# Large ribosomal subunit protein eL33 (Rpl35a), Rattus norvegicus

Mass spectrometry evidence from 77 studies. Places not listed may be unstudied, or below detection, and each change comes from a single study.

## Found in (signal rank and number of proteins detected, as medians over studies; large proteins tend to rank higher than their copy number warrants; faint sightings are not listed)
• glomerulus; no. 180 of 6200 (1 study)
• submandibular gland; no. 170 of 4700 (1 study)
• NR8383 cells; no. 200 of 6000 (1 study)
• lung; no. 210 of 6400 (2 studies, 190 to 240)
• oligodendrocyte precursor cells; no. 160 of 3400 (1 study)
• kidney tubules; no. 220 of 5900 (1 study)
• bone marrow mesenchymal stromal cells; no. 270 of 7300 (1 study)
• INS-1 832/13 cells; no. 190 of 3200 (1 study)
• RCS cells; no. 210 of 3400 (1 study)
• spleen; no. 190 of 2600 (1 study)
• testis; no. 240 of 2900 (3 studies, 190 to 450)
• cultured neuronal cells; no. 400 of 6300 (1 study)
• INS-1 cells; no. 460 of 5000 (1 study)
• atrial cardiomyocytes; no. 470 of 4400 (1 study)
• skeletal muscle; no. 290 of 1700 (1 study)
• kidney; no. 410 of 2900 (5 studies, 340 to 1100)
• medial prefrontal cortex; no. 520 of 4500 (1 study)
• tendon; no. 130 of 220 (1 study)
• INS-1E cells; no. 500 of 2500 (1 study)
• liver; no. 650 of 2800 (11 studies, middle half 320 to 840)
• PC12 cells; no. 660 of 2900 (2 studies, 550 to 780)
• prostate; no. 800 of 3900 (1 study)
• primary hepatocytes; no. 600 of 2200 (1 study)
• skin; no. 360 of 780 (1 study)
• brain; no. 790 of 3000 (6 studies, 390 to 2100)
• ependymal cells; no. 500 of 1100 (1 study)
• muscle; no. 570 of 1400 (1 study)
• cardiomyocytes; no. 930 of 3500 (4 studies, 630 to 1600)
• tibialis anterior muscle; no. 410 of 640 (1 study)
• blood; no. 690 of 1400 (1 study)
• thymus; no. 1200 of 3800 (1 study)
• hippocampus; no. 1400 of 5200 (6 studies, 600 to 2500)
• biotube graft; no. 780 of 1600 (1 study)
• trigeminal ganglion; no. 1400 of 4800 (1 study)
• heart; no. 1300 of 4200 (9 studies, middle half 840 to 1400)
• bronchoalveolar lavage fluid; no. 660 of 1100 (1 study)
• spinal cord; no. 1500 of 5500 (2 studies, 600 to 2400)
• cortical neurons; no. 1400 of 4700 (1 study)
• medial amygdala; no. 1400 of 4500 (1 study)
• frontal cortex; no. 1700 of 5800 (2 studies, 1600 to 1700)
• ovary; no. 1100 of 2400 (1 study)
• cardiomyocyte-neuron co-culture; no. 1100 of 2500 (1 study)
• neurointermediate lobe of pituitary; no. 2000 of 7800 (1 study)
• heart left ventricle; no. 1400 of 3600 (2 studies, 1300 to 1500)
• lateral septum; no. 1500 of 3800 (1 study)
• astrocytes; no. 1500 of 3700 (1 study)
• heart ventricle; no. 1200 of 2100 (1 study)
• neocortex; no. 2100 of 3300 (1 study)

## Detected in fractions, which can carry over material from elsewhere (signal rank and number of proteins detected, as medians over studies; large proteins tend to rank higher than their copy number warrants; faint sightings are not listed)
• NCI-H358 cells in decellularized lung scaffold, extracellular matrix extract (Homo sapiens with Rattus norvegicus); no. 330 of 3000 (1 study)
• spermatids, manchette; no. 290 of 1700 (1 study)
• liver, microsomes; no. 550 of 5400 (1 study)
• brain, synaptic vesicles; no. 460 of 3200 (1 study)
• L6 myoblasts, membranes; no. 680 of 6200 (1 study)
• right ventricle, mitochondria; no. 620 of 2500 (1 study)

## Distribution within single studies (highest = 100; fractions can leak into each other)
• liver 100, lung 82, spleen 75, testis 72, down to heart 36
• liver 100, testis 85, kidney 72, brain 48

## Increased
• spinal cord of adult Sprague-Dawley rats | cryoapplication spinal cord injury site vs intact (15 h) | 1.9× (n=2)

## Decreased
• membrane-enriched fraction of rat L6 myoblast cell line differentiated into myotubes | 7-day myotubes vs undifferentiated myoblasts | 1.5× (n=3)
• rat RCS chondrosarcoma cells | Torin1 vs untreated, wild type | 1.5× (n=4)

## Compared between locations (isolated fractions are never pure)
• Rattus norvegicus | brain vs liver | 2× lower (n=3)
• Rattus norvegicus | cardiac fibroblasts vs cardiomyocytes | 2× lower (n=3)
• Rattus norvegicus | skeletal muscle vs liver, both fresh frozen | 3.7× lower (n=4)
• Rattus norvegicus | skeletal muscle vs heart | 2.2× higher (n=8, technical repeats)
• Rattus norvegicus | testis vs liver, both fresh frozen | 2.1× lower (n=4)